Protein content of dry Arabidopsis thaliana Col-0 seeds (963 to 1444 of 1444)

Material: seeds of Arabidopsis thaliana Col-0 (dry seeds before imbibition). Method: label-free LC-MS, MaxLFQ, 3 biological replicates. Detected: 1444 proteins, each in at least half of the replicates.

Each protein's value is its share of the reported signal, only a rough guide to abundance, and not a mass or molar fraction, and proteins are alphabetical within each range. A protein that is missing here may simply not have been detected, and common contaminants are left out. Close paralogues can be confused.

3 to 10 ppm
gene_name	protein
ABCF1	ABC transporter F family member 1
ABCI6	ABC transporter I family member 6, chloroplastic
ACBP6	Acyl-CoA-binding domain-containing protein 6
ACO2	1-aminocyclopropane-1-carboxylate oxidase 2
ACR11	ACT domain-containing protein ACR11
ACR12	ACT domain-containing protein ACR12
ACX2	Acyl-coenzyme A oxidase 2, peroxisomal
ACX4	Acyl-coenzyme A oxidase 4, peroxisomal
ADF1	Actin-depolymerizing factor 1
ADG2	Glucose-1-phosphate adenylyltransferase large subunit 1, chloroplastic
AGD9	Probable ADP-ribosylation factor GTPase-activating protein AGD9
AHB2	Anaerobic nitrite reductase AHB2
AKR2B	Ankyrin repeat domain-containing protein 2B
ALDH2C4	Aldehyde dehydrogenase family 2 member C4
AOC4	Allene oxide cyclase 4, chloroplastic
AOR	NADPH-dependent alkenal/one oxidoreductase, chloroplastic
APM1	Aminopeptidase M1
APS1	ATP sulfurylase 1, chloroplastic
APX1	L-ascorbate peroxidase 1, cytosolic
APX3	L-ascorbate peroxidase 3
ASPG1	Protein ASPARTIC PROTEASE IN GUARD CELL 1
AT1G03630	Protochlorophyllide reductase C, chloroplastic
At1g04420	NAD(P)-linked oxidoreductase superfamily protein
At1g04850	F13M7.16 protein
AT1G07320	50S ribosomal protein L4, chloroplastic
At1g07660	Histone H4
At1g07830	Large ribosomal subunit protein uL29m
At1g09310	T31J12.3 protein
At1g10590	At1g10590/F20B24_1
At1g12230	transaldolase
At1g17220	Translation initiation factor IF-2, chloroplastic
At1g27090	Glycine-rich protein
At1g29370	RNA polymerase II degradation factor-like protein (DUF1296)
At1g29670	GDSL esterase/lipase At1g29670
At1g30630	Coatomer subunit epsilon-1
At1g33040	Nascent polypeptide-associated complex subunit alpha-like protein 5
AT1G48610	Putative DNA-binding protein At1g48610
At1g52740	Probable histone H2A variant 3
AT1G56190	Phosphoglycerate kinase
At1g56700	At1g56700
At1g62780	Dimethylallyl, adenosine tRNA methylthiotransferase
AT1G68590	30S ribosomal protein 3-1, chloroplastic
At1g69250	Nuclear transport factor 2 (NTF2) family protein with RNA binding (RRM-RBD-RNP motifs) domain-containing protein
AT1G76680	12-oxophytodienoate reductase 1
AT1G80460	Glycerol kinase
AT2G02390	Glutathione S-transferase Z1
At2g03430	Ankyrin repeat family protein
AT2G07698	ATP synthase subunit alpha
AT2G19480	Nucleosome assembly protein 1
At2g20360	NADH dehydrogenase [ubiquinone] 1 alpha subcomplex subunit 9, mitochondrial
At2g20760	Clathrin light chain 1
At2g21530	At2g21530
AT2G21870	Probable ATP synthase 24 kDa subunit, mitochondrial
AT2G27030	Calmodulin-5
At2g27680	At2g27680/F15K20.22
At2g30930	Expressed protein
At2g35010	Thioredoxin O1, mitochondrial
At2g35040	AICARFT/IMPCHase bienzyme family protein
At2g35410	Putative chloroplast RNA binding protein
AT2G42590	14-3-3-like protein GF14 mu
At2g43770	At2g43770
At2g44790	Uclacyanin-2
At2g44920	Thylakoid lumenal 15 kDa protein 1, chloroplastic
At2g45990	AT2G45990 protein
At2g46140	Desiccation-related protein At2g46140
At2g47710	Adenine nucleotide alpha hydrolases-like superfamily protein
AT2G47940	Protease Do-like 2, chloroplastic
At2g47970	NPL4-like protein 2
AT3G01500	Beta carbonic anhydrase 1, chloroplastic
AT3G02560	40S ribosomal protein S7-2
At3g02730	Thioredoxin F1, chloroplastic
At3g02760	Histidine--tRNA ligase, cytoplasmic
AT3G09440	Heat shock 70 kDa protein 3
At3g13860	Chaperonin CPN60-like 2, mitochondrial
At3g13930	Dihydrolipoyllysine-residue acetyltransferase component 2 of pyruvate dehydrogenase complex, mitochondrial
At3g14220	GDSL esterase/lipase At3g14220
At3g15360	Thioredoxin M4, chloroplastic
AT3G16470	Jacalin-related lectin 35
At3g20370	TRAF-like family protein
AT3G20390	Reactive Intermediate Deaminase A, chloroplastic
At3g20820	Leucine-rich repeat (LRR) family protein
At3g21140	Pyridoxamine 5'-phosphate oxidase family protein
At3g26450	Major latex protein, putative
AT3G30330	50S ribosomal protein L12-3, chloroplastic
AT3G42170	Zinc finger BED domain-containing protein DAYSLEEPER
At3g44620	acid phosphatase
AT3G45310	Thiol protease aleurain-like
AT3G48870	Chaperone protein ClpC2, chloroplastic
At3g49470	Nascent polypeptide-associated complex subunit alpha-like protein 2
AT3G52200	Dihydrolipoyllysine-residue acetyltransferase component 1 of pyruvate dehydrogenase complex, mitochondrial
At3g52300	ATP synthase subunit d, mitochondrial
AT3G52750	Cell division protein FtsZ homolog 2-2, chloroplastic
At3g55800	Sedoheptulose-1,7-bisphosphatase, chloroplastic
AT3G56240	Copper transport protein CCH
AT3G59760	Cysteine synthase
At3g62530	ARM repeat superfamily protein
At3g63540	Thylakoid lumenal 19 kDa protein, chloroplastic
At4g01700	At4g01700
AT4G10480	Nascent polypeptide-associated complex subunit alpha-like protein 4
AT4G18970	GDSL esterase/lipase At4g18970
AT4G20260	Plasma membrane-associated cation-binding protein 1
At4g23670	AT4G23670 protein
AT4G26110	Nucleosome assembly protein 1
At4g29270	Acid phosphatase-like protein
AT4G35450	Ankyrin repeat domain-containing protein 2
AT4G38510	V-type proton ATPase subunit B2
At4g39150	AT4g39150/T22F8_50
At5g06290	2-Cys peroxiredoxin BAS1-like, chloroplastic
At5g08530	NADH dehydrogenase [ubiquinone] flavoprotein 1, mitochondrial
At5g09620	Gb|AAD14519.1
AT5G09660	Malate dehydrogenase
At5g10920	Argininosuccinate lyase, chloroplastic
At5g13450	ATP synthase subunit O, mitochondrial
At5g13850	Nascent polypeptide-associated complex subunit alpha-like protein 3
AT5G15230	Gibberellin-regulated protein 4
AT5G16390	Biotin carboxyl carrier protein of acetyl-CoA carboxylase 1, chloroplastic
At5g16730	WEB family protein At5g16730, chloroplastic
AT5G17710	GrpE protein homolog
At5g19370	Rhodanese-like/PpiC domain-containing protein 12, chloroplastic
AT5G19940	Probable plastid-lipid-associated protein 8, chloroplastic
At5g20160	AT5g20160/F5O24_50
AT5G20250	Probable galactinol--sucrose galactosyltransferase 6
At5g20400	2-oxoglutarate (2OG) and Fe(II)-dependent oxygenase superfamily protein
At5g26280	AT5g26280/T19G15_130
At5g27410	Branched-chain-amino-acid aminotransferase-like protein 2
At5g36230	ARM repeat superfamily protein
AT5G42080	Dynamin-related protein 1A
At5g47190	Large ribosomal subunit protein bL19cy
AT5G51120	Polyadenylate-binding protein 1
At5g53140	Probable protein phosphatase 2C 76
At5g56260	Putative 4-hydroxy-4-methyl-2-oxoglutarate aldolase 3
AT5G57290	60S acidic ribosomal protein P3-2
AT5G58330	Malate dehydrogenase
AT5G65720	Cysteine desulfurase, mitochondrial
At5g66720	Probable protein phosphatase 2C 80
ATPD	ATP synthase subunit delta, chloroplastic
atpE	ATP synthase epsilon chain, chloroplastic
ATS1	Glycerol-3-phosphate acyltransferase, chloroplastic
AVP1	Pyrophosphate-energized vacuolar membrane proton pump 1
AXS2	UDP-D-apiose/UDP-D-xylose synthase 2
BCA2	Beta carbonic anhydrase 2, chloroplastic
BCA5	Beta carbonic anhydrase 5, chloroplastic
BFRUCT3	Acid beta-fructofuranosidase 3, vacuolar
BGAL10	Beta-galactosidase 10
BGLU42	Beta-glucosidase 42
BLP1	Is a member of the PF|00364 Biotin-requiring enzymes family
BXL1	Beta-D-xylosidase 1
BXL2	Probable beta-D-xylosidase 2
CAC3	Acetyl-coenzyme A carboxylase carboxyl transferase subunit alpha, chloroplastic
CAD9	Probable cinnamyl alcohol dehydrogenase 9
CAM4	Calmodulin-4
CAO	Signal recognition particle 43 kDa protein, chloroplastic
CARB	Carbamoyl phosphate synthase arginine-specific large chain, chloroplastic
CATHB3	Cathepsin B-like protease 3
CCS	Copper chaperone for superoxide dismutase, chloroplastic/cytosolic
CFM4	RNA-binding CRS1 / YhbY (CRM) domain protein
CHC2	Clathrin heavy chain 2
CHLD	Magnesium-chelatase subunit ChlD, chloroplastic
CHLI1	Magnesium-chelatase subunit ChlI-1, chloroplastic
CHLM	Magnesium protoporphyrin IX methyltransferase, chloroplastic
CHLP	Geranylgeranyl diphosphate reductase, chloroplastic
CLC2	Clathrin light chain 2
CLMP1	Protein CLMP1
CLPB3	Chaperone protein ClpB3, chloroplastic
clpP1	Chloroplastic ATP-dependent Clp protease proteolytic subunit 1
CLPR2	ATP-dependent Clp protease proteolytic subunit-related protein 2, chloroplastic
CLPR4	ATP-dependent Clp protease proteolytic subunit-related protein 4, chloroplastic
CLPT1	ATP-dependent Clp protease ATP-binding subunit CLPT1, chloroplastic
CLPT2	ATP-dependent Clp protease ATP-binding subunit CLPT2, chloroplastic
CML13	Probable calcium-binding protein CML13
COQ9	Ubiquinone biosynthesis protein
COR47	Dehydrin COR47
COX6B-1	Cytochrome c oxidase subunit 6b-1
CP12-1	Calvin cycle protein CP12-1, chloroplastic
CP29A	29 kDa ribonucleoprotein, chloroplastic
CP31A	31 kDa ribonucleoprotein, chloroplastic
CP33C	RNA-binding (RRM/RBD/RNP motifs) family protein
CPEFG	Elongation factor G, chloroplastic
CPK3	Calcium-dependent protein kinase 3
CPN10-1	10 kDa chaperonin 1, chloroplastic
CPN60B2	Chaperonin 60 subunit beta 2, chloroplastic
CPX1	Coproporphyrinogen-III oxidase 1, chloroplastic
CSP41A	Chloroplast stem-loop binding protein of 41 kDa a, chloroplastic
CSP41B	Chloroplast stem-loop binding protein of 41 kDa b, chloroplastic
CXE13	Probable carboxylesterase 13
CYP19-3	Peptidyl-prolyl cis-trans isomerase CYP19-3
CYP38	Peptidyl-prolyl cis-trans isomerase CYP38, chloroplastic
CYTC-1	Cytochrome c-1
DAPB1	4-hydroxy-tetrahydrodipicolinate reductase 1, chloroplastic
DAPF	Diaminopimelate epimerase, chloroplastic
DDI1	Ubiquitin family protein
DELTA-OAT	Ornithine aminotransferase, mitochondrial
DGR2	Protein DUF642 L-GALACTONO-1,4-LACTONE-RESPONSIVE GENE 2
DHAR2	Glutathione S-transferase DHAR2
DHS2	Phospho-2-dehydro-3-deoxyheptonate aldolase 2, chloroplastic
DTC	Mitochondrial dicarboxylate/tricarboxylate transporter DTC
ECT2	YTH domain-containing family protein
EFTS	Elongation factor Ts, mitochondrial
EIF(ISO)4E	Eukaryotic translation initiation factor isoform 4E
EIF4B3	Eukaryotic translation initiation factor 4B3
EIF4E1	Eukaryotic translation initiation factor 4E-1
EIF5B1	Eukaryotic translation initiation factor 5B
EMB1027	Arginine--tRNA ligase, chloroplastic/mitochondrial
ENODL15	Early nodulin-like protein 15
ERD14	Dehydrin ERD14
ERD15	Protein EARLY RESPONSIVE TO DEHYDRATION 15
ERF1-3	Eukaryotic peptide chain release factor subunit 1-3
EXPA2	Expansin-A2
F26K9_270	Small nuclear ribonucleoprotein Sm D2
F7A7.17	Light-inducible protein ATLS1
F9D12.8	F9D12.8 protein
FD1	Ferredoxin-1, chloroplastic
FER1	Ferritin-1, chloroplastic
FKBP15-2	Peptidyl-prolyl cis-trans isomerase FKBP15-2
FKBP16-3	Peptidyl-prolyl cis-trans isomerase FKBP16-3, chloroplastic
FLA2	Fasciclin-like arabinogalactan protein 2
FLA7	Fasciclin-like arabinogalactan protein 7
FLA9	Fasciclin-like arabinogalactan protein 9
FNRL	F9L1.8 protein
FRO1	NADH dehydrogenase [ubiquinone] iron-sulfur protein 4, mitochondrial
FSD2	Superoxide dismutase [Fe] 2, chloroplastic
FTSH2	ATP-dependent zinc metalloprotease FTSH 2, chloroplastic
FTSZ1	Cell division protein FtsZ homolog 1, chloroplastic
FTSZ2-1	Cell division protein FtsZ homolog 2-1, chloroplastic
FUM1	Fumarate hydratase 1, mitochondrial
GAMMACA2	Gamma carbonic anhydrase 2, mitochondrial
GAPA2	Glyceraldehyde-3-phosphate dehydrogenase GAPA2, chloroplastic
GAPCP1	Glyceraldehyde-3-phosphate dehydrogenase GAPCP1, chloroplastic
GATB	Glutamyl-tRNA(Gln) amidotransferase subunit B, chloroplastic/mitochondrial
GCP1	Germination-specific cysteine protease 1
GDH3	Glycine cleavage system H protein 3, mitochondrial
GHS1	Ribosomal protein S21 family protein
GLDP1	Glycine dehydrogenase (decarboxylating) 1, mitochondrial
GLL22	GDSL esterase/lipase 22
GLN1-1	Glutamine synthetase cytosolic isozyme 1-1
GLN2	Glutamine synthetase, chloroplastic/mitochondrial
GLO1	Glycolate oxidase 1
GLO2	Glycolate oxidase 2
GLUTRBP	Glutamyl-tRNA reductase-binding protein, chloroplastic
GLY3	Persulfide dioxygenase ETHE1 homolog, mitochondrial
GPX2	Probable glutathione peroxidase 2
GRXC4	Glutaredoxin-C4
GRXS12	Monothiol glutaredoxin-S12, chloroplastic
GRXS15	Monothiol glutaredoxin-S15, mitochondrial
GSA1	Glutamate-1-semialdehyde 2,1-aminomutase 1, chloroplastic
GSA2	Glutamate-1-semialdehyde 2,1-aminomutase 2, chloroplastic
GSDA	Guanosine deaminase
GSH2	Glutathione synthetase, chloroplastic
GSTF10	Glutathione S-transferase F10
GSTF6	Glutathione S-transferase F6
GSTF7	Glutathione S-transferase F7
GSTF8	Glutathione S-transferase F8, chloroplastic
GSTU13	Glutathione S-transferase U13
HCF136	Photosystem II stability/assembly factor HCF136, chloroplastic
HEMB1	Delta-aminolevulinic acid dehydratase 1, chloroplastic
HEMC	Porphobilinogen deaminase, chloroplastic
HEME1	Uroporphyrinogen decarboxylase 1, chloroplastic
HEME2	Uroporphyrinogen decarboxylase 2, chloroplastic
HINT1	Adenylylsulfatase HINT1
HISN8	Histidinol dehydrogenase, chloroplastic
HMGB4	High mobility group B protein 4
HOL1	Thiocyanate methyltransferase 1
HOP1	Hsp70-Hsp90 organizing protein 1
HPR	Glycerate dehydrogenase HPR, peroxisomal
HSP26.5	26.5 kDa heat shock protein, mitochondrial
HSP70-9	Heat shock 70 kDa protein 9, mitochondrial
HTH	Protein HOTHEAD
HTR2	Histone H3.1
IAR4	Pyruvate dehydrogenase E1 component subunit alpha-2, mitochondrial
IGPS	Indole-3-glycerol phosphate synthase, chloroplastic
IIL1	3-isopropylmalate dehydratase large subunit, chloroplastic
IPMS1	2-isopropylmalate synthase 1, chloroplastic
ISPH	4-hydroxy-3-methylbut-2-enyl diphosphate reductase, chloroplastic
JAL20	Jacalin-related lectin 20
JAL33	Jacalin-related lectin 33
JAL34	Jacalin-related lectin 34
KETCH1	ARM repeat superfamily protein
KJC1	ADP-glucose pyrophosphorylase family protein
KPNB1	Importin subunit beta-1
LA1	La protein 1
LACS6	Long chain acyl-CoA synthetase 6, peroxisomal
LEC	Lectin-like protein LEC
LFNR2	Ferredoxin--NADP reductase, leaf isozyme 2, chloroplastic
LHB1B2	Chlorophyll a-b binding protein, chloroplastic
LHCA3	Photosystem I chlorophyll a/b-binding protein 3-1, chloroplastic
LHCB4.2	Chlorophyll a-b binding protein CP29.2, chloroplastic
LHCB6	Chlorophyll a-b binding protein, chloroplastic
LSM2	Sm-like protein LSM2
LSM4	Sm-like protein LSM4
LSM7	Sm-like protein LSM7
LTP1	Non-specific lipid-transfer protein 1
LTPG1	Non-specific lipid transfer protein GPI-anchored 1
LYSA2	Diaminopimelate decarboxylase 2, chloroplastic
MAB16.20	Alpha/beta-Hydrolases superfamily protein
MAP1A	Methionine aminopeptidase 1A
MAP1B	Methionine aminopeptidase 1B, chloroplastic
MDAR2	Monodehydroascorbate reductase 2
MEC18.18	Aha1 domain-containing protein
MET1	Protein MET1, chloroplastic
METK4	S-adenosylmethionine synthase 4
MFDX1	Adrenodoxin-like protein 1, mitochondrial
MJC20.7	Metal-dependent protein hydrolase
ML3	MD-2-related lipid-recognition protein 3
MLP28	MLP-like protein 28
MMI9.18	Plant invertase/pectin methylesterase inhibitor superfamily protein
MPPalpha1	Probable mitochondrial-processing peptidase subunit alpha-1, mitochondrial
MQD19.19	Aluminum induced protein with YGL and LRDR motifs
MRF3	MA3 DOMAIN-CONTAINING TRANSLATION REGULATORY FACTOR 3
MS2	5-methyltetrahydropteroyltriglutamate--homocysteine methyltransferase 2
MTN1	5'-methylthioadenosine nucleosidase
MUR1	GDP-mannose 4,6 dehydratase 2
MUSE7	28 kDa heat/acid-stable phosphoprotein-like protein
NAA15	N-terminal acetyltransferase A complex auxiliary subunit NAA15
NAGK	Acetylglutamate kinase, chloroplastic
NIFU1	NifU-like protein 1, chloroplastic
NIT3	Nitrilase 3
NMT1	Glycylpeptide N-tetradecanoyltransferase 1
NOP5-2	Probable nucleolar protein 5-2
NOP56	Nucleolar protein 56
NRP1	NAP1-related protein 1
NSN1	Guanine nucleotide-binding protein-like NSN1
NTF2A	Nuclear transport factor 2A
NTRC	NADPH-dependent thioredoxin reductase 3
OMT1	Flavone 3'-O-methyltransferase 1
OVA4	Tryptophan--tRNA ligase, chloroplastic/mitochondrial
OVA6	Proline--tRNA ligase, chloroplastic/mitochondrial
PATL1	Patellin-1
PATL4	Patellin-4
PBP1	PYK10-binding protein 1
PBP2	PYK10-binding protein 2
PDF1B	Peptide deformylase 1B, chloroplastic/mitochondrial
PDH-E1 BETA	Pyruvate dehydrogenase E1 component subunit beta-2, chloroplastic
PDIL1-3	Protein disulfide isomerase-like 1-3
PDIL2-2	Protein disulfide-isomerase like 2-2
PDX11	Pyridoxal 5'-phosphate synthase subunit PDX1.1
PER3	Peroxidase 3
PER44	Peroxidase 44
PER45	Peroxidase 45
PER57	Peroxidase 57
PER62	Peroxidase 62
PER69	Peroxidase 69
PER71	Peroxidase 71
PETs	Polyprotein of EF-Ts, chloroplastic
PGD3	6-phosphogluconate dehydrogenase, decarboxylating 3, chloroplastic
PGLP1A	Phosphoglycolate phosphatase 1A, chloroplastic
PGMP	Phosphoglucomutase, chloroplastic
PHB3	Prohibitin-3, mitochondrial
PHOS34	Universal stress protein PHOS34
PHOT1	Phototropin-1
PIN1	Peptidyl-prolyl cis-trans isomerase Pin1
PME18	Pectinesterase/pectinesterase inhibitor 18
PME3	Pectinesterase/pectinesterase inhibitor 3
PMM	Phosphomannomutase
PMRT15	Protein arginine N-methyltransferase 1.5
PORA	Protochlorophyllide reductase A, chloroplastic
PPA6	Soluble inorganic pyrophosphatase 6, chloroplastic
PPD3	PsbP domain-containing protein 3, chloroplastic
PPD5	PsbP domain-containing protein 5, chloroplastic
PROC1	Pyrroline-5-carboxylate reductase
PSAE1	Photosystem I reaction center subunit IV A, chloroplastic
PSAE2	Photosystem I reaction center subunit IV B, chloroplastic
PSB27-1	Photosystem II repair protein PSB27-H1, chloroplastic
PSBO1	Oxygen-evolving enhancer protein 1-1, chloroplastic
PSBO2	Oxygen-evolving enhancer protein 1-2, chloroplastic
PSBP1	Oxygen-evolving enhancer protein 2-1, chloroplastic
PSBQ1	Oxygen-evolving enhancer protein 3-1, chloroplastic
PSBQ2	Oxygen-evolving enhancer protein 3-2, chloroplastic
PTAC12	Protein PLASTID TRANSCRIPTIONALLY ACTIVE 12, chloroplastic
PTAC17	At1g80480
PURA1	Transcription factor Pur-alpha 1
PUX8	Plant UBX domain-containing protein 8
PYR1	Abscisic acid receptor PYR1
RACK1B	Small ribosomal subunit protein RACK1y
RAF1.1	Rubisco accumulation factor 1.1, chloroplastic
RAF1.2	Rubisco accumulation factor 1.2, chloroplastic
RANBP1B	Ran-binding protein 1 homolog b
RBP45A	Polyadenylate-binding protein RBP45A
RBP45C	Polyadenylate-binding protein RBP45C
RBP47A	Polyadenylate-binding protein RBP47A
RBP47B	Polyadenylate-binding protein RBP47B
RCA	Ribulose bisphosphate carboxylase/oxygenase activase, chloroplastic
RD19A	Cysteine protease RD19A
RD21A	Cysteine proteinase RD21A
RD21B	Probable cysteine protease RD21B
REC1	Tetratricopeptide repeat (TPR)-like superfamily protein
RFC3	Protein REGULATOR OF FATTY ACID COMPOSITION 3, chloroplastic
RFNR1	Ferredoxin--NADP reductase, root isozyme 1, chloroplastic
RGGB	RGG repeats nuclear RNA binding protein B
RGGC	RGG repeats nuclear RNA binding protein C
RH3	DEAD-box ATP-dependent RNA helicase 3, chloroplastic
RH37	DEAD-box ATP-dependent RNA helicase 37
RH53	DEAD-box ATP-dependent RNA helicase 53, mitochondrial
RHM1	Trifunctional UDP-glucose 4,6-dehydratase/UDP-4-keto-6-deoxy-D-glucose 3,5-epimerase/UDP-4-keto-L-rhamnose-reductase RHM1
RIBA1	Bifunctional riboflavin biosynthesis protein RIBA 1, chloroplastic
RPL1	Large ribosomal subunit protein uL1c
RPL10	Large ribosomal subunit protein uL10c
RPL11	Large ribosomal subunit protein uL11c
RPL13D	Large ribosomal subunit protein eL13x
rpl14	Large ribosomal subunit protein uL14c
RPL15	Large ribosomal subunit protein uL15c
rpl16	Large ribosomal subunit protein uL16c
rpl2-A	Large ribosomal subunit protein uL2cz/uL2cy
RPL21	Large ribosomal subunit protein bL21c
RPL24	Large ribosomal subunit protein uL24c
RPL27	Large ribosomal subunit protein bL27c
RPL31	Large ribosomal subunit protein bL31c
RPL32B	Large ribosomal subunit protein eL32y
RPL3A	Large ribosomal subunit protein uL3c
RPL6	Large ribosomal subunit protein uL6c
RPL9	Large ribosomal subunit protein bL9c
RPL9D	Large ribosomal subunit protein uL6x
RPP1A	Large ribosomal subunit protein P1w
RPP1B	Large ribosomal subunit protein P1z
RPP2D	Large ribosomal subunit protein P2w
RPS1	Small ribosomal subunit protein bS1c
RPS10B	Small ribosomal subunit protein eS10y
RPS11C	Small ribosomal subunit protein uS17x
RPS13	Small ribosomal subunit protein uS13c
RPS16-1	Small ribosomal subunit protein bS16cy
RPS16A	Small ribosomal subunit protein uS9z
RPS17	Small ribosomal subunit protein uS17c
RPS20	Small ribosomal subunit protein bS20c
RPS20B	Small ribosomal subunit protein uS10y
RPS21B	Small ribosomal subunit protein eS21z
RPS27D	Small ribosomal subunit protein eS27w
rps4	Small ribosomal subunit protein uS4c
RPS6	Small ribosomal subunit protein bS6c
RRF	Ribosome-recycling factor, chloroplastic
SAL1	3'(2'),5'-bisphosphate nucleotidase 1
SAM1	S-adenosylmethionine synthase 1
SAM2	S-adenosylmethionine synthase 2
SAP2	Eukaryotic aspartyl protease family protein
SBT1.3	Subtilisin-like protease SBT1.3
SCPL29	Serine carboxypeptidase-like 29
SCPL44	Serine carboxypeptidase-like 44
SDH5	Succinate dehydrogenase subunit 5, mitochondrial
SDIRIP1	4a-hydroxytetrahydrobiopterin dehydratase
SEC13B	Protein transport protein SEC13 homolog B
SEC24A	Protein transport protein SEC24 A
SG1	protein SLOW GREEN 1, chloroplastic
SHM1	Serine hydroxymethyltransferase 1, mitochondrial
SHM2	Serine hydroxymethyltransferase 2, mitochondrial
SKL1	Probable inactive shikimate kinase like 1, chloroplastic
SKP1A	SKP1-like protein 1A
SOT16	Cytosolic sulfotransferase 16
SPI-1	At1g71950
SPP2	Probable sucrose-phosphatase 2
SQD1	UDP-sulfoquinovose synthase, chloroplastic
SRG1	Protein SRG1
SSU1	3-isopropylmalate dehydratase small subunit 1
STIC2	Nucleoid-associated protein At2g24020, chloroplastic
STR18	Thiosulfate sulfurtransferase 18
SUFE1	SufE-like protein 1, chloroplastic/mitochondrial
SUMO1	Small ubiquitin-related modifier 1
SUR1	S-alkyl-thiohydroximate lyase SUR1
SVR1	Putative ribosomal large subunit pseudouridine synthase SVR1, chloroplastic
SWIB6	Expressed protein
T1B9.26	PPPDE putative thiol peptidase family protein
T22H22.25	Glycoprotein membrane GPI-anchored
TIF3E1	Eukaryotic translation initiation factor 3 subunit E
TIF3K1	Eukaryotic translation initiation factor 3 subunit K
TOC159	Translocase of chloroplast 159, chloroplastic
TSA1	Tryptophan synthase alpha chain, chloroplastic
TUBA6	Tubulin alpha-6 chain
U1A	U1 small nuclear ribonucleoprotein A
UBC36	Ubiquitin-conjugating enzyme E2 36
UBP1C	Oligouridylate-binding protein 1C
UCRY	Cytochrome b-c1 complex subunit 10, mitochondrial
UGD2	UDP-glucose 6-dehydrogenase 2
UGD4	UDP-glucose 6-dehydrogenase 4
UPP	Uracil phosphoribosyltransferase, chloroplastic
VHA-F	V-type proton ATPase subunit F
VLN3	Villin-3
VLN4	Villin-4
VTE4	Tocopherol O-methyltransferase, chloroplastic
WHY3	Single-stranded DNA-binding protein WHY3, chloroplastic
WIN1	Acetylornithine aminotransferase, chloroplastic/mitochondrial
WPP2	WPP domain-containing protein 2
XTH19	Xyloglucan endotransglucosylase/hydrolase protein 19
Y14	RNA-binding protein Y14
YCF54	Protein YCF54, chloroplastic

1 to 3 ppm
gene_name	protein_name
SCPL25	Serine carboxypeptidase-like 25